PE-Cer 34:1;O2

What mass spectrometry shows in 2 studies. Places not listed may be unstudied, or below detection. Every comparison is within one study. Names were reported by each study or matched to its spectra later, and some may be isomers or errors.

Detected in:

adrenal gland (Mus musculus) [1 study]
testis (Mus musculus) [1 study]
liver (Mus musculus) [1 study]